Title: Mus musculus Prss3, Protease, serine 3

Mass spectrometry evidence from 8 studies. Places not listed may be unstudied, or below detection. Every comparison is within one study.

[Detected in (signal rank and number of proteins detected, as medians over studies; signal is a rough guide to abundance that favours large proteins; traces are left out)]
* pancreas — no. 320 of 4400 (2 studies, 170 to 470)
* pancreatic epithelial cells — no. 420 of 5400 (1 study)
* intestine — no. 1100 of 5100 (2 studies, 610 to 1700)
* pancreatic islets — no. 1200 of 5700 (2 studies, 150 to 2300)

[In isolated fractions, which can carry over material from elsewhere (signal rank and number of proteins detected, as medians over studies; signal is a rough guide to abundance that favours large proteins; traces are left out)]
* pancreas, soluble fraction — no. 74 of 4000 (1 study)

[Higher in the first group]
* pancreas of mice; cerulein-induced acute pancreatitis vs sham: 3.2-fold (n=6)
* pancreatic islets of female mice; beta-cell Vps41 knockout vs floxed control: 4.7-fold (n=3)